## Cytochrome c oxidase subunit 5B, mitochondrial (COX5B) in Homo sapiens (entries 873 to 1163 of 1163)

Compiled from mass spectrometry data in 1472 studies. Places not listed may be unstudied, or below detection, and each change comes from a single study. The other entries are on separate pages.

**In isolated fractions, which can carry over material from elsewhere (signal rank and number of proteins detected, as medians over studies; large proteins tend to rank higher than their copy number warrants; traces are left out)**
brain, sarkosyl-insoluble fraction — no. 220 of 2500 (1 study)
T47D cells, mitochondria — no. 200 of 2100 (1 study)
Kelly cells, plasma membrane — no. 260 of 3400 (1 study)
HEK293F cells, microsomes — no. 270 of 3500 (1 study)
cerebral cortex, insoluble fraction — no. 170 of 1200 (1 study)
SK-N-AS cells, plasma membrane — no. 330 of 4400 (1 study)
MCF-12F cells, mitochondria — no. 230 of 2100 (1 study)
Caco-2 cells, membranes — no. 270 of 2600 (1 study)
fibroblasts, mitochondria — no. 260 of 2300 (1 study)
NLF cells, plasma membrane — no. 390 of 4300 (1 study)
trophectoderm stem cells, nanovesicles — no. 270 of 2100 (1 study)
kidney tubulointerstitium, cellular fraction — no. 270 of 2000 (1 study)
engineered vascular tissue, soluble extract — no. 560 of 8100 (1 study)
PNT2 cells, membranes — no. 340 of 3000 (1 study)
MDA-MB-231 cells, mitochondria — no. 300 of 2100 (1 study)
fetal cortex cerebroids, soluble ECM fraction — no. 350 of 2800 (1 study)
angular gyrus, sarkosyl-insoluble fraction — no. 580 of 7500 (1 study)
MOLM-13 cells, mitochondria — no. 310 of 2100 (1 study)
A549 cells, early endosomes (Homo sapiens with Influenza A virus) — no. 600 of 7400 (1 study)
SH-SY5Y cells, plasma membrane — no. 480 of 4600 (1 study)
frontal cortex, extracellular matrix — no. 210 of 900 (1 study)
glomerulus, cellular fraction — no. 340 of 2300 (1 study)
liver, microsomes — no. 450 of 3800 (1 study)
RPMI 8226 cells, cell surface — no. 400 of 2900 (2 studies, 380 to 410)
lung, insoluble fraction — no. 280 of 1400 (1 study)
liver, low-speed pellet — no. 460 of 3600 (1 study)
iPSC-derived cardiac fibroblast matrix, decellularized extracellular matrix — no. 570 of 5700 (1 study)
BLaER1 cells, chromatin — no. 520 of 4800 (1 study)
HEK293 cells, nucleoplasm — no. 490 of 3700 (2 studies, 450 to 530)
IMR-5 cells, plasma membrane — no. 540 of 4500 (1 study)
NGP cells, plasma membrane — no. 600 of 5500 (1 study)
RPE1 cells, chromatin — no. 550 of 4600 (1 study)
prefrontal cortex, extracellular vesicles — no. 240 of 820 (1 study)
AMO-1 cells, cell surface — no. 450 of 3000 (2 studies, 390 to 520)
spinal cord, synaptoneurosomes — no. 620 of 5500 (1 study)
liver, RIPA-soluble fraction — no. 400 of 2200 (1 study)
A549 cells, late endosomes (Homo sapiens with Influenza A virus) — no. 720 of 7200 (1 study)
SH-SY5Y cells, mitochondria — no. 460 of 3000 (1 study)
HEK293 cells, chromatin — no. 590 of 4500 (1 study)
SH-SY5Y cells, extracellular neuromelanin-like granules — no. 380 of 1900 (1 study)
MCF-7 cells, extracellular vesicles — no. 410 of 2100 (1 study)
brain white matter, myelin — no. 610 of 4600 (1 study)
IMR-90 cells, insoluble fraction — no. 770 of 7300 (1 study)
metastatic melanoma tissue, extracellular vesicles — no. 720 of 6000 (1 study)
blood plasma, extracellular vesicles — no. 480 of 2700 (2 studies, 330 to 630)
HEK293 cells, soluble fraction — no. 610 of 4300 (1 study)
16HBE14o- cells, microvesicles (Homo sapiens with Mycobacteroides abscessus) — no. 640 of 4500 (1 study)
SK-BR-3 cells, membranes — no. 480 of 2500 (1 study)
iPSC-derived motor neurons, synaptosomes — no. 560 of 3300 (1 study)
MDS-L cells, nucleus — no. 480 of 2400 (1 study)
engineered vascular tissue, ECM-enriched extract (guanidine) — no. 870 of 7800 (1 study)
angular gyrus, Sarkosyl-soluble fraction — no. 630 of 4000 (1 study)
skin, amyloid fibril extract — no. 440 of 1900 (1 study)
HD-MB03 cells, nucleus — no. 480 of 2200 (1 study)
substantia nigra pars compacta, neuromelanin granules — no. 350 of 1200 (1 study)
brain microvascular endothelial cells, extracellular vesicles — no. 550 of 2900 (1 study)
EBV B lymphoblastoid cells, cell surface — no. 560 of 2700 (1 study)
K562 cells, lysosomes — no. 660 of 3700 (1 study)
NBL-S cells, plasma membrane — no. 760 of 4800 (1 study)
cerebral cortex, synaptoneurosomes — no. 810 of 5400 (1 study)
HEK293 cells, exported nanoparticle-condensate complexes — no. 560 of 2500 (1 study)
BV-173 cells, cell surface — no. 570 of 2500 (1 study)
NB-EBC1 cells, plasma membrane — no. 820 of 5000 (1 study)
HEK293F cells, sucrose cushion pellet — no. 530 of 2000 (1 study)
rhabdomyosarcoma cells, membranes — no. 790 of 4500 (1 study)
apoptotic bodies, extracellular vesicles — no. 590 of 2200 (1 study)
cerebral cortex, microvessels — no. 1000 of 6100 (1 study)
vascular smooth muscle cells, extracellular vesicles — no. 810 of 3900 (1 study)
retinal pigment epithelium, mitochondria-enriched fraction — no. 850 of 4100 (1 study)
MDA-MB-231 cells, extracellular vesicles — no. 600 of 2000 (1 study)
RPE1 cells, DNA-protein cross-links — no. 630 of 2200 (1 study)
BEAS-2B cells, cytoplasm — no. 910 of 3800 (1 study)
foreskin fibroblasts, cytoplasm — no. 1100 of 5900 (1 study)
MRC-5 cells, membranes — no. 790 of 2800 (1 study)
glioblastoma cells, mitochondria-associated membranes — no. 1300 of 7500 (1 study)
PC-3 cells, membranes — no. 1000 of 4600 (1 study)
HEK293T cells, lysosomes — no. 800 of 2700 (1 study)
NCI-H358 cells in decellularized lung scaffold, extracellular matrix extract (Homo sapiens with Rattus norvegicus) — no. 840 of 3000 (1 study)
foreskin fibroblasts, nucleus — no. 1100 of 4500 (1 study)
cancer-associated fibroblasts, culture medium — no. 1000 of 4100 (1 study)
HCT116 cells, nucleus — no. 990 of 3500 (1 study)
white matter, extracellular vesicles — no. 990 of 3500 (1 study)
IMR-90 cells, soluble fraction — no. 1500 of 7100 (1 study)
LAPC-4 cells, extracellular vesicles — no. 1500 of 5600 (1 study)
fibroblasts, organelles — no. 1800 of 6700 (1 study)

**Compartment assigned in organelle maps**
mitochondrion — U2OS cells, NCI-H1568 cells, NCI-H1975 cells, NCI-H2009 cells, NCI-H727 cells, Flp-In 293 cells, MRC-5 cells, fibroblasts, HFFF2 cells, liver, HEK293 cells, SGBS adipocytes, THP-1 cells, iNeurons, iPSC-CMs, CFBE41o- cells, A549 cells

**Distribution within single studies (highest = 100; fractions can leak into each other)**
biliary tract cancer cell lines 100, prostate cancer cell lines 76, upper aerodigestive tract cancer cell lines 75, haematopoietic and lymphoid cancer cell lines 73, down to thyroid cancer cells 31
Kupffer cells 100, hepatocytes 53, hepatic stellate cells 16, liver sinusoidal endothelial cells 14
foreskin fibroblasts 100, embryoid bodies 78, induced pluripotent stem cells 51
HT-29 cells 100, RKO cells 70, induced pluripotent stem cells 30
BV-173 cells cell surface 100, EBV B lymphoblastoid cells cell surface 100, RS4;11 cells cell surface 51, SUP-B15 cells cell surface 47, down to BEL-1 cells cell surface 13
HL-60 cells 100, SD-1 cells 96, MOLM-13 cells 88, SIG-M5 cells 84, down to RS4;11 cells 29
KYSE-270 cells 100, TT cells 69, SU.86.86 cells 48, COR-L24 cells 25
AsPC-1 cells 100, Hs 766T cells 63, PL45 cells 48, MIA PaCa-2 cells 34
NUGC cells 100, MKN cells 63, HFE cells 38
skull 100, vertebra 87, pelvis 38
U2OS cells 100, HCT116 cells 98, HEK293T cells 93, RPE1 cells 53
SNU-387 cells 100, SNU-182 cells 88, HuH-1 cells 86, HepG2 cells 85, down to HLF cells 35
MCF7 cells 100, BLM cells 71, NCI-H2030 cells 70, A431 cells 61, down to Jurkat cells 32
SW1990 cells 100, AsPC-1 cells 36, Panc 10.05 cells 22, PANC-1 cells 19, down to HPAC cells 15
SNU-387 cells 100, SNU-182 cells 88, HuH-1 cells 87, HepG2 cells 86, down to HLF cells 34
NCI-H1437 cells culture medium 100, NCI-H23 cells culture medium 67, NCI-H1975 cells culture medium 42
astrocytes 100, GIN28 cells 67, GIN8 cells 47, GIN31 cells 38
bone marrow reticulocytes 100
MCF10A cells 100, BT-549 cells 75, MDA-MB-231 cells 46
fractions of HEK293T cells: whole 100, REEP5-positive ER membrane vesicles 56, microsomes 40
fractions of HEK293T cells: whole 100, SEC61b-positive ER membrane vesicles 76, microsomes 45
fractions of MDA-MB-231 cells: motile vesicles 100, blebbisomes 76, large extracellular vesicles 28, small extracellular vesicles 1

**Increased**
human 1BR3-hTERT immortalized fibroblasts | 6 Gy irradiation (48 h) vs untreated, in PBRM1 knockout cells | 1.6-fold (n=2)
human A375 melanoma cells | 6-thioguanine vs untreated, in parental cells | 2.3-fold (n=3, technical repeats)
human A673 Ewing sarcoma cells | 3D culture vs 2D adherent culture, control shGFP cells | 1.5-fold (n=3)
human ASC/TERT1 adipose-derived mesenchymal stem cells carrying an empty vector | osteogenic induction for 14 days vs growth medium (day 0), mock control cells | 1.9-fold (n=3)
human ASC/TERT1 adipose-derived mesenchymal stem cells carrying a control shRNA vector | osteogenic induction for 14 days vs growth medium (day 0), control shRNA cells | 1.6-fold (n=3)
sorted CD14++CD16- classical blood monocytes of adults | ARDS vs healthy control | 2.2-fold (n=4)
human bone marrow-derived mesenchymal stromal cells expanded in culture | adipogenic differentiation (14 days) vs undifferentiated | 2-fold (n=5)
chronically stimulated human primary CD8+ T cells expanded in culture | TWS119 (7 µmol/L) vs DMSO | 1.7-fold (n=3)
cultured human cells | FBL knockdown vs scrambled control, 96 h | 1.3-fold (n=3)
normal human dermal fibroblasts cultured in vitro | conversion into adipocyte-like cells vs non-converted fibroblasts | 2-fold (n=6)
human neocortex-derived neuroepithelial stem cell cultures | 120 days of differentiation vs undifferentiated stem cells | 2.8-fold (n=2)
embryoid bodies differentiated from human hi12 iPSCs vs human hi12 induced pluripotent stem cells | embryoid bodies vs iPSCs | 1.4-fold (n=3)
esophageal biopsies from humans | Barrett's esophagus vs normal esophagus | 1.7-fold (n=5)
esophageal epithelial biopsies from adults | eosinophilic esophagitis vs healthy control | 1.5-fold (n=10)
human GSC456 glioblastoma stem cells | YRDC knockdown vs control knockdown, both in high threonine medium | 1.8-fold (n=4)
human HaCaT keratinocyte cells transduced with lentiviral shRNA | filaggrin shRNA knockdown vs scrambled shRNA control | 1.5-fold (n=4)
culture medium of human HaCaT keratinocytes | V8 protease (24 h) vs vehicle control | 1.6-fold (n=5)
human HEK293 cells | alternative oxidase expression vs none, in COX4I1/COX4I2 knockout cells | 2-fold (n=3, technical repeats)
human HEK293 cells | alternative oxidase expression vs none, in COX6B1 knockout cells | 3.2-fold (n=3, technical repeats)
human HEK293 cells | AOX expression in COX6B1 knockout vs COX6B1 knockout | 2.7-fold (n=3)
human Hep3B hepatoma cells with endogenous PNPLA3 (HiBiT-tagged) | PNPLA3-I148M vs wild-type PNPLA3 | 1.3-fold (n=8)
differentiated human HepaRG hepatocyte-like cells | high-dose deoxynivalenol vs DMSO vehicle | 1.5-fold (n=4)
human HMC3 microglial cells | Torin2 (24 h) vs DMSO | 1.6-fold (n=3)
human HT29 colorectal cancer cells | PHD2 and GSTP1 double knockout vs control | 1.6-fold (n=3)
human Huh7 hepatoma cells | MERS-CoV infection (24 h) vs mock | 1.5-fold (n=3)
NP-40-insoluble fraction of human IMR90 lung fibroblasts | replicative senescent vs proliferative, both ATP-supplemented | 2-fold (n=4)
human hiPSC-derived Ngn2-induced neurons vs human hiPSCs | Ngn2-induced neurons (18 days) vs hiPSCs | 1.7-fold (n=2)
H9 human embryonic stem cells differentiating into induced neurons by NGN2 induction | day 10 vs day 0 of neuronal differentiation | 1.5-fold (n=2)
H9 human embryonic stem cells differentiating into induced neurons by NGN2 induction | day 12 vs day 0 of neuronal differentiation | 1.3-fold (n=2)
human iPSC-derived NGN2-induced glial-free excitatory neurons (igNeurons) differentiated from iPSCs | day 40 neurons vs undifferentiated iPSCs | 1.9-fold (n=3)
human KOLF2.1J iPSCs differentiated into neurons in culture | day 7 of neuronal differentiation vs undifferentiated iPSCs | 1.6-fold (n=5)
human KOLF2.1J iPSCs differentiated into neurons in culture | day 10 of neuronal differentiation vs undifferentiated iPSCs | 1.7-fold (n=5)
human KOLF2.1J iPSCs differentiated into neurons in culture | day 14 of neuronal differentiation vs undifferentiated iPSCs | 1.8-fold (n=5)
human KOLF2.1J iPSCs differentiated into neurons in culture | day 21 of neuronal differentiation vs undifferentiated iPSCs | 1.8-fold (n=5)
human KOLF2.1J iPSCs differentiated into neurons in culture | day 28 of neuronal differentiation vs undifferentiated iPSCs | 1.5-fold (n=5)
human NGN3-inducible iPSC-derived neurons (NGN3m line) differentiated in culture | day 5 vs day 0 of doxycycline-induced NGN3 differentiation | 1.6-fold (n=3)
human Ff-I01 iPSCs differentiated into hepatocyte-like cells in 2D culture | day 13 of differentiation vs day 0 iPSCs | 1.6-fold (n=3)
human Ff-I01 iPSCs differentiated into hepatocyte-like cells in 2D culture | day 17 of differentiation vs day 0 iPSCs | 3.3-fold (n=2)
human Ff-I01 iPSCs differentiated into hepatocyte-like cells in 2D culture | day 21 of differentiation vs day 0 iPSCs | 2.2-fold (n=3)
human jejunal enteroids derived from adult stem cells | basal-out suspension culture vs Matrigel culture, both in differentiation medium for 6 days | 2.3-fold (n=4)
human jejunal enteroids derived from adult stem cells | apical-out suspension culture vs Matrigel culture, both in differentiation medium for 6 days | 3-fold (n=4)
human JMSU1 bladder cancer cells | erdafitinib-resistant vs parental | 1.8-fold (n=3)
immortalized human KM155C25 skeletal muscle satellite cells | differentiation day 1 (24 h) vs proliferating myoblasts (day -1) | 1.3-fold (n=3)
immortalized human KM155C25 skeletal muscle satellite cells | differentiation day 2 (48 h) vs proliferating myoblasts (day -1) | 1.3-fold (n=3)
human MDA-MB-231 breast cancer cells | palbociclib (7 days) vs DMSO, in serum-containing medium | 1.7-fold (n=2)
human MDA-MB-231 breast cancer cells | palbociclib (7 days) vs DMSO, serum-free medium for the last 24 h | 1.7-fold (n=3)
serum-free culture medium of human MDA-MB-231 breast cancer cells | palbociclib (7 days) vs DMSO | 1.6-fold (n=3)
mitochondria isolated from COX4I1-knockout human MOLM-13 leukemia cells | wild-type COX4I1 cDNA vs empty vector | 2.6-fold (n=3)
monocyte-derived myeloid cells from healthy human blood donors | CAF-induced MDSC vs immature dendritic cells | 2.1-fold (n=3)
human high-grade serous ovarian cancer cells | MEK inhibitor (72 h) vs DMSO | 1.6-fold (n=3)
human PaTu-8988T pancreatic cancer cells | 5 uM brequinar (24 h) vs DMSO | 1.4-fold (n=3)
in vitro differentiated human SGBS adipocytes | 10 µM TBBPS vs DMSO (8 days) | 1.6-fold (n=4)
human SH-SY5Y neuroblastoma cells | retinoic acid in 10% FBS for 6 days vs undifferentiated | 1.6-fold (n=3)
vastus lateralis skeletal muscle of adult men | long-term endurance training vs untrained, in men | 1.4-fold (n=9)
vastus lateralis skeletal muscle of adult women | long-term endurance training vs untrained, in women | 1.4-fold (n=8)
patient-derived SU-DIPGXIII diffuse midline glioma cells | FB23-2 (8 µM, 24 h) vs DMSO | 2-fold (n=3)
human SW620 colorectal cancer cells | oxaliplatin vs untreated, both with scramble siRNA | 1.8-fold (n=3)
human SW620 colorectal adenocarcinoma cells vs human SW480 colorectal adenocarcinoma cells | SW620 vs SW480 cells | 1.4-fold (n=3)
serum-free conditioned medium from PMA-differentiated human THP-1 macrophages | M1 polarisation (IFN-γ and LPS) vs unpolarised M0 | quantified only in M1 (n=3)
PMA-differentiated human THP-1 macrophages vs human THP-1 cells | PMA-differentiated M0 macrophages vs undifferentiated THP-1 monocytes | 1.6-fold (n=3)
tissue-engineered human veins | reconditioning with whole blood vs decellularized | 3.2-fold (n=15)
human WaGa Merkel cell carcinoma cells | TA shRNA knockdown vs no knockdown, both with doxycycline for 9 days | 1.5-fold (n=3)

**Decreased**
human A549 lung carcinoma cells (lysate) | actinomycin D + nutlin-3a vs untreated | 2-fold (n=3)
human acute myeloid leukaemia cells | TGS1 knockdown vs control shRNA | 1.9-fold (n=3)
differentiated polarized monolayers of human ARPE-19 cells | LPS (24 h) vs untreated | 1.4-fold (n=3)
ascending colon biopsies from pediatric patients | Crohn's disease affected area vs control | 1.8-fold (n=32)
ascending colon biopsies from pediatric patients | ulcerative colitis affected area vs control | 1.9-fold (n=30)
primary B cells isolated from human peripheral blood and cultured | EBV infection (2 days) vs uninfected | 1.3-fold (n=3)
primary B cells isolated from human peripheral blood and cultured | EBV infection (4 days) vs uninfected | 1.5-fold (n=3)
primary B cells isolated from human peripheral blood and cultured | EBV infection (7 days) vs uninfected | 1.4-fold (n=3)
primary B cells isolated from human peripheral blood and cultured | EBV infection (14 days) vs uninfected | 1.5-fold (n=3)
primary B cells isolated from human peripheral blood and cultured | EBV infection (28 days) vs uninfected | 1.5-fold (n=3)
cultured human cancer cells | IMT1 (48 h) vs untreated | 2-fold (n=5)
cultured human cancer cells | IMT1 (96 h) vs untreated | 3-fold (n=5)
human cerebral organoids derived from stem cells | day 25 vs day 0 of differentiation | 1.6-fold (n=4)
human cerebral organoids derived from stem cells | day 43 vs day 0 of differentiation | 1.9-fold (n=4)
human cerebral organoids derived from stem cells | day 70 vs day 0 of differentiation | 2.2-fold (n=4)
human cerebral organoids derived from stem cells | day 120 vs day 0 of differentiation | 2.6-fold (n=4)
extracellular vesicles isolated from the interstitium of human colon tissue | colon tumour vs non-tumour mucosa | 2.6-fold (n=10)
colon tissue from colorectal cancer patients | colorectal cancer tumor vs adjacent normal tissue | 1.6-fold (n=45)
human colon cancer epithelial cells in culture | PCM554 vs control | 1.9-fold (n=3)
human DLD-1 colon cancer cells | 20 µM berberine vs DMSO control | 2.1-fold (n=3, technical repeats)
human HAP1 cells | USP18 knockout vs wild type, both treated with IFN | 1.6-fold (n=3)
human HEK293 cells | MRPS27 knockout vs wild type | quantified only in wild-type (n=4)
human HEK293 cells | MRPS31 knockout vs wild type | quantified only in wild-type (n=4)
mitochondria isolated from human HEK293 cells | GTPBP8 knockout vs wild type | 8.4-fold (n=3)
human HEK293 cells | BI03058451 (1 µM, 24 h) vs DMSO | 1.4-fold (n=3)
human HEK293 cells | MFN2 knockout vs wild type | 1.7-fold (n=5)
human HEK293 cells | COX6B1 knockout vs wild type | 6.6-fold (n=3)
human HEK293 cells | ATP5F1B knockout vs wild type | 6.4-fold (n=3)
human HEK293 cells | SDHA knockout vs control | 3.4-fold (n=3)
human HEK293 wild-type cells | hypoxia (1% O2, 1 week) vs normoxia (21% O2) | 1.6-fold (n=3)
human HEK cells with inducible His-tagged SPG7 | doxycycline-induced SPG7 E409Q vs uninduced (DMSO) | 1.6-fold (n=5)
human HEK293T cells | ATP5PD knockout vs wild type | 1.7-fold (n=3)
human HEK293T cells | MG132 vs DMSO in complete medium | 1.7-fold (n=4)
human HEK293T cells | MG132 vs DMSO in cysteine-free medium | 1.8-fold (n=4)
hepatic progenitor cells (day 9 of differentiation) derived from human embryonic stem cells | HNF4A DNA-binding domain deletion vs wild type, at day 9 | 1.7-fold (n=4)
immature hepatocytes (day 16 of differentiation) derived from human embryonic stem cells | HNF4A DNA-binding domain deletion vs wild type, at day 16 | 1.5-fold (n=4)
human HepG2 cells | simvastatin (25 µM, 48 h) vs vehicle control | 4.1-fold (n=3, technical repeats)
human HT-1080 fibrosarcoma cells | elesclomol with CuCl2 vs vehicle (DMSO) | 1.5-fold (n=3)
proliferative early-passage human IMR90 lung fibroblasts | serum starvation (0.01% FBS, 1 day) vs complete medium | 1.6-fold (n=3)
H9 human embryonic stem cells differentiating into induced neurons by NGN2 induction | day 1 vs day 0 of neuronal differentiation | 1.5-fold (n=2)
H9 human embryonic stem cells differentiating into induced neurons by NGN2 induction | day 2 vs day 0 of neuronal differentiation | 1.3-fold (n=2)
H9 human embryonic stem cells differentiating into induced neurons by NGN2 induction | day 6 vs day 0 of neuronal differentiation | 1.4-fold (n=2)
day-12 induced neurons derived from human H9 embryonic stem cells | FAM134A/C double knockout vs wild type | 1.4-fold (n=3); this study has 4 more such comparisons
human H9 embryonic stem cell-derived induced neurons at day 20 of differentiation | ATG12 knockout vs wild type | 1.3-fold (n=4)
human H9 embryonic stem cell-derived induced neurons at day 20 of differentiation | penta ER-phagy receptor knockout vs wild type | 1.4-fold (n=4)
human K029A melanoma cells | pitavastatin plus GGPP vs pitavastatin alone, in BRAF-inhibitor resistant cells | 1.3-fold (n=3)
lysosomes isolated by Lyso-IP from human K562 CRISPRi cells (total lysosomal extract) | MYLIP knockdown vs non-targeting control | 1.4-fold (n=3)
human K562 cells stably transduced with a lentiviral vector | LIN28A overexpression vs empty vector | 1.6-fold (n=3)
formalin-fixed paraffin-embedded kidney explant tissue from humans | diabetic kidney disease vs non-diseased kidney | 1.7-fold (n=5)
kidney organoids differentiated from human induced pluripotent stem cells | day 34 vs day 22 of differentiation | 2.5-fold (n=3)
liver tissue from patients with hepatocellular carcinoma | hepatocellular carcinoma tumor vs adjacent non-tumor tissue | 2.1-fold (n=124)
formalin-fixed paraffin-embedded liver tissue from patients with hepatocellular carcinoma | lymphocyte-rich hepatocellular carcinoma vs adjacent normal tissue | 1.7-fold (n=13)
membrane proteins from human lung adenocarcinoma cell lines | CL1-5 cell line vs CL1-0 cell line | 4.6-fold (n=3)
human MCF7 breast cancer cells | long-term estrogen-deprived (LTED) vs parental, both serum-starved and unstimulated | 1.9-fold (n=3)
human MCF7 breast cancer cells | long-term estrogen-deprived (LTED) cells in their own estrogen-free medium vs parental cells in normal medium | 1.6-fold (n=3)
human MDA-MB-231 triple-negative breast cancer cells | TR-57 (150 nM, 48 h) vs DMSO vehicle | 2.4-fold (n=11)
human MDA-MB-231 breast cancer cells vs human MCF-10A breast epithelial cells | MDA-MB-231 triple-negative breast cancer cells vs non-tumorigenic MCF-10A cells | 2.2-fold (n=9)
mitochondria isolated from human MOLM-13 Cas9-expressing leukemia cells | COX4I1 sgRNA vs control sgRNA | 2.2-fold (n=3)
human OCI-AML3 acute myeloid leukemia cells with doxycycline-induced sgRNA expression | ALAS1 sgRNA vs scrambled sgRNA, 4 days after doxycycline | 1.6-fold (n=4)
formalin-fixed paraffin-embedded pancreas tissue from people | pancreatoblastoma vs normal | 1.8-fold (n=9)
formalin-fixed paraffin-embedded pancreas tissue from people | pancreatic ductal adenocarcinoma vs normal | 1.6-fold (n=9)
human pancreatic ductal adenocarcinoma cells | JWJ-01-306 (5 days) vs DMSO | 1.6-fold (n=3)
human pancreatic ductal adenocarcinoma cells | sotorasib plus JWJ-01-306 vs sotorasib alone (5 days) | 1.6-fold (n=3)
patient-derived organoids from metastatic prostate cancer (line B110L) | olaparib plus abiraterone (24 h) vs untreated | 5.7-fold (n=2)
patient-derived organoids from metastatic prostate cancer (line B110L) | olaparib plus abiraterone vs olaparib alone (24 h) | 5.4-fold (n=2)
human ReNcell neural stem cells differentiated into neurons | day 18 vs day 0 of neuronal induction, 2D culture | 1.6-fold (n=2)
human ReNcell neural stem cells differentiated into neurons | day 18 vs day 0 of neuronal induction, 3D culture | 2-fold (n=2)
full-thickness skin biopsies from leg wounds of healthy older adults | 7 days after wounding vs 1 day after wounding | 1.4-fold (n=14)
sputum of adults and adolescents | primary ciliary dyskinesia vs cystic fibrosis before therapy | 1.5-fold (n=29)
human U251 glioblastoma cells under continuous temozolomide treatment | temozolomide for 21 days vs untreated | 1.9-fold (n=5)
human WERI-RB1 retinoblastoma cells | etoposide-resistant WERI-ETOR vs parental WERI-RB1 | 1.5-fold (n=5)

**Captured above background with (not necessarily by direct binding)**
anti-FLAG pull-downs from human 293 cells transfected with FLAG-AK2 vs anti-FLAG pull-downs from human 293 cells transfected with empty vector | FLAG-AK2 pull-down vs empty vector pull-down, both SDA crosslinked in cells | 5.9-fold (n=3)
surface-biotinylated proteins from immortalized human astrocyte cell line | biotin-labelled surface pull-down vs no-biotin control | 6.1-fold (n=3)
anti-FLAG pull-downs from human cultured cells | COX4-Flag pull-down vs COA7 knockout control | 140-fold (n=3)
anti-FLAG pull-downs from human cultured cells | TMEM126A-Flag pull-down vs wild-type control, digitonin | 9.6-fold (n=3)
streptavidin pull-downs from human cultured cells expressing BirA*-Flag fusions | PHB2-BirA*-Flag pull-down vs BirA*-Flag alone | 3.8-fold (n=3)
GFP-Trap pull-downs from human HEK-293 T-REx Flp-In cells | GFP-METTL9 pull-down vs GFP alone | 3.5-fold (n=3)
anti-FLAG pull-downs from human HEK293 cells | Flag-OCIAD2 pull-down vs control | 5.7-fold (n=3)
anti-FLAG pull-downs from human HEK293 cells | FLAG-SFXN4 pull-down vs control pull-down | 7.4-fold (n=3)
anti-FLAG pull-downs from human HEK293 cells | COX4-FLAG pull-down vs untagged control | 91-fold (n=3)
streptavidin pull-downs of biotinylated proteins from mitochondria of human HEK293 Flp-In T-REx cells expressing BirA* fusions | GTPBP8 S124A-BirA* vs mitochondrial targeting sequence-BirA* control | 2.1-fold (n=3)
anti-FLAG pull-downs of mitochondria from human HEK293 Flp-In T-REx cells | FLAG-TOM20 pull-down vs control pull-down | 2.3-fold (n=4)
antibody-guided proximity-labeling pull-downs from human HEK293T cells | anti-SSBP1 antibody vs control IgG | 13-fold (n=3)
antibody-guided proximity-labeling pull-downs from human HEK293T cells | anti-TOMM20 antibody vs control IgG | 9.8-fold (n=3)
anti-FLAG pull-downs from human HEK293T cells expressing dCas9 and a CXCR4-targeting gRNA | MCP-BEL1-VP16x2 pull-down vs unfused MCP pull-down | quantified only in BEL1-VP16x2 (n=4)
anti-FLAG pull-downs from human HEK293T cells expressing dCas9 and a CXCR4-targeting gRNA | MCP-VP16x2-BEL1 pull-down vs unfused MCP pull-down | quantified only in VP16x2-BEL1 (n=4)
anti-His pull-downs from human HEK293T Flp-In T-REx cells after DSP cross-linking and digitonin lysis | AFG3L2-His pull-down vs cells without His-tagged bait | 4.1-fold (n=4)
anti-His pull-downs from human HEK293T Flp-In T-REx cells after DSP cross-linking and digitonin lysis | AFG3L2 E408Q-His pull-down vs cells without His-tagged bait | 5.7-fold (n=4)
streptavidin pull-downs of newly synthesized extracellular matrix proteins from human NCI-H358 lung carcinoma cell tumoroids | Ac4GalNAz-labelled pull-down vs vehicle (DMSO) pull-down | 2.4-fold (n=4)
anti-ITM2B immunoprecipitates from post-mortem human retina | mouse anti-ITM2B pull-down vs mouse IgG control | 5.2-fold (n=3, technical repeats)
anti-GFP pull-downs from human U2OS cells | GFP-FAM134B pull-down vs GFP alone | 2.7-fold (n=3)

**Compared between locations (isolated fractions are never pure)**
Homo sapiens | embryonal carcinoma cells vs foreskin fibroblasts | 1.8-fold lower (n=3)
Homo sapiens | primary adipocytes vs stromal vascular fraction | 1.9-fold higher (n=7)
extracellular vesicles isolated by density gradient from postmortem brain tissue of individuals with Alzheimer's disease | density fraction 4 (endo-lysosomal-enriched EVs) vs fraction 1 (plasma membrane-enriched EVs) | 1.6-fold higher (n=8)
extracellular vesicles isolated by density gradient from postmortem brain tissue of individuals with Alzheimer's disease | density fraction 7 (mitochondria-enriched EVs) vs fraction 4 (endo-lysosomal-enriched EVs) | 5.2-fold higher (n=8)
extracellular vesicles isolated by density gradient from postmortem brain tissue of individuals with Alzheimer's disease | density fraction 8 vs fraction 1 | 8.7-fold higher (n=5)
Homo sapiens CD4+ T cells | membrane/organelle fraction vs cytosol, resting cells | 4.4-fold higher (n=3)
Homo sapiens | embryonic stem cells vs foreskin fibroblasts | 1.7-fold lower (n=3)
Homo sapiens | fibroblasts vs iPSCs | 1.9-fold higher (n=3)
Homo sapiens | HCT116 vs HCT15 cells, both with BSA vehicle | 1.5-fold higher (n=6)
human HEK293T cells expressing cleavable epitope-tagged REEP5 | microsomes vs cell lysate | 2.5-fold lower (n=3)
human HEK293T cells expressing cleavable epitope-tagged SEC61b | microsomes vs cell lysate | 2.3-fold lower (n=3)
Homo sapiens | hepatic stellate cells vs hepatocytes | 3-fold lower (n=3)
Homo sapiens | HT-29 cells vs iPSCs | 2.4-fold higher (n=3)
Homo sapiens iPSC-derived cortical neurons | neurites vs somata, wild-type ZNF804A | 1.8-fold lower (n=5)
extracellular vesicles from conditioned medium of human Jurkat cells | 100,000 g pellet vs 10,000 g pellet | 8-fold lower (n=3)
Homo sapiens | KURAMOCHI vs NIHOVCAR3 cells | 1.7-fold higher (n=6)
Homo sapiens | liver sinusoidal endothelial cells vs hepatocytes | 3.6-fold lower (n=3)
Homo sapiens | MCF-7 vs HEK293 cells | 1.9-fold higher (n=3)
extracellular vesicles from human MDA-MB-231 breast cancer cells | MoVes vs small EVs | 260-fold higher (n=3)
Homo sapiens | monocytes vs CD8+ T cells | 1.6-fold higher (n=4)
Homo sapiens | stroma vs tumor epithelium | 2.7-fold lower (n=15)
Homo sapiens | PC3 vs 22RV1 cells, both vehicle controls in full medium | 4-fold lower (n=2)
Homo sapiens | skull vs pelvis | 2.6-fold higher (n=15)
Homo sapiens | subacromial bursa vs supraspinatus tendon | 2.1-fold higher (n=7)
human SW480 colorectal cancer cells | small extracellular vesicles vs cell lysate | quantified only in SW480 lysate (n=3)
human SW480 colorectal cancer cells | small membrane-bound remnants vs cell lysate | quantified only in SW480 lysate (n=3)
human SW620 colorectal cancer cells | small membrane-bound remnants vs cell lysate | 2.8-fold lower (n=3)
Homo sapiens | type 2 vs type 1 fibres, before training | 2-fold lower (n=4)
Homo sapiens | visceral vs subcutaneous adipose tissue | 1.5-fold higher (n=32)
laser-microdissected formalin-fixed post-mortem human brain tissue | white matter vs cortex in control brain | 2.1-fold lower (n=3)